== ampd1 – AMP deaminase in Danio rerio ==

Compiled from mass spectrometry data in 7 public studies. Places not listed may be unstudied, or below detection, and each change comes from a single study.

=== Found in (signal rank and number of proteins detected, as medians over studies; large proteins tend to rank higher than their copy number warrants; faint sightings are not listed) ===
• larval trunk [rank 63 of 5700 (1 study)]
• larva [rank 150 of 1300 (1 study)]
• embryo [rank 500 of 1500 (3 studies, 290 to 600)]
• atrium [rank 3100 of 5300 (1 study)]

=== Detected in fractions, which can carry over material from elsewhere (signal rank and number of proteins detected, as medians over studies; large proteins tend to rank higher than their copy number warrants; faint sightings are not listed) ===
• skeletal muscle, mitochondria [rank 190 of 1100 (1 study)]

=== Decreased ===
• deyolked whole zebrafish larvae | eif2b3 knockout vs wild type | 1.6x (n=3)